## VC_0910 PTS system, trehalose-specific IIBC component, Vibrio cholerae [Q9KTJ2]

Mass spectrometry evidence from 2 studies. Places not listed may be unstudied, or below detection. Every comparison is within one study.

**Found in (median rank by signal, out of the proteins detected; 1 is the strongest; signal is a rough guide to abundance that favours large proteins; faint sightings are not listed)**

  cultured cells: rank 230 of 2200 (1 study)

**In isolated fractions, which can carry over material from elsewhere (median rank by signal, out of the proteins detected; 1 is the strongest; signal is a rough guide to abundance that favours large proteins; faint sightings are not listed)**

  cultured cells, membranes: rank 280 of 1700 (1 study)

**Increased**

  Vibrio cholerae cells; luxO and hapR double knockout vs luxO knockout: 1.4x (n=4)

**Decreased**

  isolated membrane fraction of Vibrio cholerae N16961 grown in LB broth; rssP::kan mutant vs wild type: 13x (n=2)
  Vibrio cholerae cells; rpoN knockout vs wild type: 1.7x (n=4)
  Vibrio cholerae cells; luxO knockout vs wild type: 1.4x (n=4)
  Vibrio cholerae N16961 cells; hapR complemented vs parent strain: 1.3x (n=4)